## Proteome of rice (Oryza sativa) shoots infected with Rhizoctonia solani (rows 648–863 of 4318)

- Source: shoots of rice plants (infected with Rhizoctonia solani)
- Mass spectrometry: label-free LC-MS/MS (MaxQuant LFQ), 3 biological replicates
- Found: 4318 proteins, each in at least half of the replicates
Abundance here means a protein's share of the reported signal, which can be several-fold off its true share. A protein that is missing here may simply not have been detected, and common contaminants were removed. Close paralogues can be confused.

Os04g0346100 (40S ribosomal protein S27): 280 ppm; Os21D7 (21D7): 280 ppm; RPS21 (Small ribosomal subunit protein eS21): 280 ppm; Os06g0665100 (Os06g0665100 protein): 280 ppm; LTP (Non-specific lipid-transfer protein 1): 280 ppm; Os08g0103500 (Os08g0103500 protein): 280 ppm; CAD8C (Probable cinnamyl alcohol dehydrogenase 8C): 280 ppm; SGT1 (Protein SGT1 homolog): 280 ppm; Os06g0645400 (isoleucine--tRNA ligase): 280 ppm; Os04g0644400 (Os04g0644400 protein): 280 ppm; LOC_Os12g07220 (Expressed protein): 280 ppm; Os08g0116500 (Os08g0116500 protein): 270 ppm; LOC_Os03g59590 (Mitochondrial Rho GTPase): 270 ppm; Os04g0322100 (Os04g0322100 protein): 270 ppm; Os05g0230600 (ER membrane protein complex subunit 1): 270 ppm; psbE (Cytochrome b559 subunit alpha): 270 ppm; LOC_Os03g10190 (serine--tRNA ligase): 270 ppm; Os02g0586400 (Os02g0586400 protein): 270 ppm; SUS7 (Sucrose synthase 7): 270 ppm; Os04g0601700 (V-type proton ATPase subunit G): 270 ppm; RPN10 (26S proteasome non-ATPase regulatory subunit 4 homolog): 270 ppm; Os07g0168600 (glucan endo-1,3-beta-D-glucosidase): 270 ppm; Os01g0739000 (Mitochondrial processing peptidase): 270 ppm; LOC_Os11g21990 (Expressed protein): 270 ppm; LYSA (Probable diaminopimelate decarboxylase, chloroplastic): 270 ppm; P0560C03.1 (threonine synthase): 270 ppm; OST48 (Dolichyl-diphosphooligosaccharide--protein glycosyltransferase 48 kDa subunit): 270 ppm; Os06g0538900 (Os06g0538900 protein): 270 ppm; AGPS2 (Glucose-1-phosphate adenylyltransferase small subunit 2, chloroplastic/amyloplastic/cytosolic): 270 ppm; Os05g0509200 (Os05g0509200 protein): 270 ppm.
Os01g0210500 (Os01g0210500 protein): 260 ppm; LKHA4 (Leucine aminopeptidase): 260 ppm; Os02g0101500 (glycerate dehydrogenase): 260 ppm; COPE1 (Coatomer subunit epsilon-1): 260 ppm; Os08g0440100 (Os08g0440100 protein): 260 ppm; Os05g0157200 (Os05g0157200 protein): 260 ppm; Os05g0190300 (Os05g0190300 protein): 260 ppm; prx15 (Peroxidase): 260 ppm; Os07g0262200 (Prohibitin): 260 ppm; Os09g0438700 (20 kDa chaperonin, chloroplastic): 260 ppm; PRX74 (Peroxidase 1): 260 ppm; Os06g0548000 (Aspartate aminotransferase): 260 ppm; HCF136 (Photosystem II stability/assembly factor HCF136, chloroplastic): 260 ppm; Os02g0125100 (Os02g0125100 protein): 260 ppm; Os09g0535900 (Os09g0535900 protein): 260 ppm; Os06g0223800 (Os06g0223800 protein): 260 ppm; SPDSYN1 (Spermidine synthase 1): 260 ppm; Os08g0504500 (Os08g0504500 protein): 260 ppm; LOC_Os12g34524 (Peroxidase): 260 ppm; LOC_Os03g21370 (Expressed protein): 260 ppm; Os07g0108300 (Alanine aminotransferase 2): 260 ppm; Os02g0109800 (Os02g0109800 protein): 260 ppm; Os07g0420700 (Os07g0420700 protein): 260 ppm; LOC_Os11g03730 (non-reducing end alpha-L-arabinofuranosidase): 260 ppm; Os03g0281600 (P-type Ca(2+) transporter): 260 ppm; Os03g0315800 (Small ribosomal subunit protein bS1c): 260 ppm; Os02g0817700 (acetyl-CoA C-acyltransferase): 260 ppm; Os04g0398300 (Os04g0398300 protein): 260 ppm; Os04g0121100 (Os04g0121100 protein): 250 ppm; OsPBB1 (Proteasome subunit beta): 250 ppm.
Os01g0615200 (Os01g0615200 protein): 250 ppm; Os06g0573600 (Beta-galactosidase 9): 250 ppm; CPK19 (Calcium-dependent protein kinase 19): 250 ppm; GSTZ5 (Protein IN2-1 homolog B): 250 ppm; SODCC2 (Superoxide dismutase [Cu-Zn] 2): 250 ppm; Os04g0270100 (Os04g0270100 protein): 250 ppm; LOC_Os03g21950 (fumarate hydratase): 250 ppm; Os05g0115900 (Beta-hexosaminidase): 250 ppm; Os07g0570700 (Ribosome-recycling factor, chloroplastic): 250 ppm; Os01g0878900 (Os01g0878900 protein): 250 ppm; Os01g0283100 (Os01g0283100 protein): 250 ppm; Os08g0342400 (Os08g0342400 protein): 250 ppm; Os01g0357100 (Ferredoxin--nitrite reductase, chloroplastic): 250 ppm; Os05g0244500 (Os05g0244500 protein): 250 ppm; Os05g0230900 (Lactoylglutathione lyase): 250 ppm; Os07g0597000 (Eukaryotic translation initiation factor 5A): 250 ppm; Os01g0939700 (S-formylglutathione hydrolase): 250 ppm; LTP2-A (Non-specific lipid-transfer protein 2A): 250 ppm; Os02g0170100 (Glycine cleavage system H protein): 250 ppm; Os05g0310800 (Coatomer subunit delta-1): 250 ppm; P0618H09.1 (Os07g0674200 protein): 240 ppm; Os01g0915800 (peptidylprolyl isomerase): 240 ppm; Os09g0501200 (Os09g0501200 protein): 240 ppm; SPS4 (Probable sucrose-phosphate synthase 4): 240 ppm; LOC_Os03g63430 (Os03g0851300 protein): 240 ppm; Os06g0221200 (Annexin): 240 ppm; Os02g0761900 (4-hydroxy-4-methyl-2-oxoglutarate aldolase): 240 ppm; Os04g0614650 (Os04g0614650 protein): 240 ppm; Os05g0218400 (non-specific serine/threonine protein kinase): 240 ppm; LOC_Os03g53270 (Os03g0744600 protein): 240 ppm.
LOC_Os12g10784 (3-deoxy-8-phosphooctulonate synthase): 230 ppm; Os03g0399800 (Os03g0399800 protein): 230 ppm; PDIL2-3 (Protein disulfide isomerase-like 2-3): 230 ppm; Os01g0587000 (Probable V-type proton ATPase subunit d): 230 ppm; Os08g0559600 (dihydroxy-acid dehydratase): 230 ppm; OsPBG1 (Proteasome subunit beta): 230 ppm; LOC_Os03g61710 (Galactokinase, putative, expressed): 230 ppm; Os08g0308100 (Eukaryotic translation initiation factor 3 subunit I): 230 ppm; Os07g0150100 (Os07g0150100 protein): 230 ppm; Os08g0231400 (Germin-like protein 8-12): 230 ppm; Os02g0137400 (Os02g0137400 protein): 230 ppm; LOC_Os03g57340 (DnaJ protein, putative, expressed): 230 ppm; Os01g0668100 (Os01g0668100 protein): 230 ppm; Os01g0228600 (Os01g0228600 protein): 230 ppm; LOC_Os03g19890 (ETC complex I subunit conserved region family protein, expressed): 230 ppm; Os07g0631900 (Os07g0631900 protein): 230 ppm; APY3 (Probable apyrase 3): 230 ppm; OJ1120_B07.121 (Polyadenylate-binding protein): 220 ppm; LOC_Os03g55280 (aspartate-semialdehyde dehydrogenase): 220 ppm; Os01g0723200 (40S ribosomal protein S24): 220 ppm; Os05g0209600 (Os05g0209600 protein): 220 ppm; Os06g0719600 (Os06g0719600 protein): 220 ppm; Os04g0372800 (Os04g0372800 protein): 220 ppm; VLN5 (Villin-5): 220 ppm; LOC_Os11g13750 (Expressed protein): 220 ppm; Os02g0562700 (Gamma hydroxybutyrate dehydrogenase-like protein): 220 ppm; ROMT-17 (Tricin synthase 2): 220 ppm; Os08g0465800 (Glutamate decarboxylase): 220 ppm; Os09g0537700 (Os09g0537700 protein): 220 ppm; LOC_Os03g61600 (phosphoribosylformylglycinamidine cyclo-ligase): 220 ppm.
Os06g0598900 (Serine-threonine kinase receptor-associated protein): 220 ppm; Os02g0139300 (glucan endo-1,3-beta-D-glucosidase): 220 ppm; Os08g0139200 (NAD(P)H dehydrogenase (quinone)): 220 ppm; Os06g0602600 (Os06g0602600 protein): 220 ppm; OsIDHa (NAD-dependent isocitrate dehydrogenase a): 220 ppm; Os07g0162500 (Os07g0162500 protein): 220 ppm; Os02g0589400 (Glycosyltransferase): 220 ppm; SPP2 (Sucrose-phosphatase 2): 220 ppm; Os12g0616900 (Pyruvate dehydrogenase E1 component subunit beta-3, chloroplastic): 210 ppm; LOC_Os03g22740 (Nucleolar protein 58): 210 ppm; Os05g0597100 (Os05g0597100 protein): 210 ppm; PRP19 (Pre-mRNA-processing factor 19): 210 ppm; LOC_Os11g41610 (40S ribosomal protein S29, putative, expressed): 210 ppm; ACT3 (Actin-3): 210 ppm; Os01g0375200 (shikimate dehydrogenase (NADP(+))): 210 ppm; Os04g0662800 (Os04g0662800 protein): 210 ppm; SAM1 (S-adenosylmethionine synthase 1): 210 ppm; AGO4A (Protein argonaute 4A): 210 ppm; Os01g0607900 (Os01g0607900 protein): 210 ppm; Os02g0822300 (Os02g0822300 protein): 210 ppm; RHD3 (Protein ROOT HAIR DEFECTIVE 3): 210 ppm; Os04g0473400 (60S ribosomal protein L6): 210 ppm; Os04g0490800 (phosphoglycolate phosphatase): 210 ppm; Os06g0214800 (Os06g0214800 protein): 210 ppm; LOC_Os12g12580 (NADP-dependent oxidoreductase P2, putative, expressed): 210 ppm; Os01g0106400 (Os01g0106400 protein): 210 ppm; Os02g0220600 (Elongation factor 1-gamma 1): 210 ppm; Os04g0376500 (Eukaryotic translation initiation factor 3 subunit H): 210 ppm; Os05g0135800 (non-specific serine/threonine protein kinase): 210 ppm; Os05g0125500 (Isovaleryl-CoA dehydrogenase, mitochondrial): 210 ppm.
Os07g0447800 (phosphoglucomutase (alpha-D-glucose-1,6-bisphosphate-dependent)): 210 ppm; Os02g0105500 (Os02g0105500 protein): 210 ppm; LOC_Os10g22380 (glutamate--tRNA ligase): 210 ppm; LOC_Os03g60400 (40S ribosomal protein S23, putative, expressed): 210 ppm; RAP (Aspartic proteinase): 210 ppm; Os08g0347500 (Os08g0347500 protein): 200 ppm; Os01g0916600 (Os01g0916600 protein): 200 ppm; HXK5 (Hexokinase-5): 200 ppm; LOC_Os12g38120 (Os12g0568900 protein): 200 ppm; P5CS1 (Delta-1-pyrroline-5-carboxylate synthase 1): 200 ppm; Os05g0353400 (Importin-beta1): 200 ppm; NAP1;1 (Nucleosome assembly protein 1;1): 200 ppm; Os01g0969100 (UDP-D-apiose/UDP-D-xylose synthase): 200 ppm; a2 (Plasma membrane ATPase): 200 ppm; Os05g0104800 (Eukaryotic translation initiation factor 3 subunit F): 200 ppm; Os01g0130400 (Os01g0130400 protein): 200 ppm; CBP3 (Serine carboxypeptidase 3): 200 ppm; RPS20 (Small ribosomal subunit protein uS10): 200 ppm; LOC_Os10g21670 (Dehydration stress-induced protein): 200 ppm; Os06g0604200 (Phospholipase D): 200 ppm; Os01g0124650 (Os01g0124650 protein): 200 ppm; OEP24 (Outer envelope pore protein 24, chloroplastic): 200 ppm; Os07g0171100 (Os07g0171100 protein): 200 ppm; OSJNBa0031O09.02 (OSJNBa0031O09.02): 200 ppm; ILL1 (IAA-amino acid hydrolase ILR1-like 1): 200 ppm; LOC_Os10g35810 (Os10g0502000 protein): 200 ppm; PBC1 (Proteasome subunit beta type-3): 200 ppm; NAP1;2 (Nucleosome assembly protein 1;2): 200 ppm; Os05g0445500 (Os05g0445500 protein): 200 ppm; Os03g0617900 (Probable N-acetyl-gamma-glutamyl-phosphate reductase, chloroplastic): 200 ppm.
Os06g0300800 (Os06g0300800 protein): 200 ppm; Os09g0440300 (aldehyde dehydrogenase (NAD(+))): 200 ppm; Os01g0118000 (Fructose-bisphosphate aldolase): 200 ppm; Os02g0508000 (Os02g0508000 protein): 200 ppm; LOC_Os11g08300 (Aldehyde dehydrogenase): 200 ppm; AGO4B (Protein argonaute 4B): 200 ppm; HIRL1 (Hypersensitive-induced response protein-like protein 1): 200 ppm; LOC_Os03g58470 (Linker histone H1 and H5 family protein, expressed): 200 ppm; Os05g0401100 (UPF0603 protein Os05g0401100, chloroplastic): 200 ppm; Os01g0952600 (beta-galactosidase): 190 ppm; Os02g0198600 (Os02g0198600 protein): 190 ppm; PRXIIE-2 (Peroxiredoxin-2E-2, chloroplastic): 190 ppm; LOC_Os03g17580 (Large ribosomal subunit protein uL10c): 190 ppm; Os01g0822900 (Non-specific lipid-transfer protein): 190 ppm; Os08g0224700 (26S proteasome non-ATPase regulatory subunit 1 homolog): 190 ppm; 4CL3 (4-coumarate--CoA ligase 3): 190 ppm; LOC_Os12g28270 (Amidohydrolase family protein, expressed): 190 ppm; Os07g0410100 (Acetyltransferase component of pyruvate dehydrogenase complex): 190 ppm; Os12g0489100 (Ubiquitin carboxyl-terminal hydrolase): 190 ppm; Os04g0156200 (Os04g0156200 protein): 190 ppm; Os02g0525900 (Acetyl-coenzyme A synthetase): 190 ppm; Os01g0871300 (Bifunctional aspartate aminotransferase and glutamate/aspartate-prephenate aminotransferase): 190 ppm; Os04g0538100 (Os04g0538100 protein): 190 ppm; Os06g0608300 (SNU114 homolog): 190 ppm; TUBB6 (Tubulin beta-6 chain): 190 ppm; APX7 (Probable L-ascorbate peroxidase 7, chloroplastic): 190 ppm; Os06g0508700 (Probable methionine--tRNA ligase): 190 ppm; Os01g0946500 (Os01g0946500 protein): 190 ppm; Os07g0679300 (Alpha-galactosidase): 190 ppm; Os03g0804200 (Os03g0804200 protein): 190 ppm.
MSRA4 (Peptide methionine sulfoxide reductase A4, chloroplastic): 190 ppm; LOC_Os12g41220 (Os12g0605400 protein): 190 ppm; MDAR5 (Monodehydroascorbate reductase 5, chlorplastic): 190 ppm; Os05g0189300 (Os05g0189300 protein): 190 ppm; Os01g0550100 (Ubiquitin carboxyl-terminal hydrolase): 190 ppm; Os08g0447000 (D-3-phosphoglycerate dehydrogenase): 190 ppm.